## Txndc12 – Thioredoxin domain-containing protein 12, Mesocricetus auratus [A0A1U7Q7V1]

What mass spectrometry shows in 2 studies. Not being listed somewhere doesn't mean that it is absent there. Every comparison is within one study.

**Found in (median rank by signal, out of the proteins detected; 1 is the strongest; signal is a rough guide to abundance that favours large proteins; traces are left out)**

BHK-21 cells: rank 620 of 7000 (1 study)
inferior colliculus: rank 1900 of 5000 (1 study)

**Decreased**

4 °C cold exposure vs 37 °C — hamster BHK-21 fibroblast cells — 1.4× (n=4)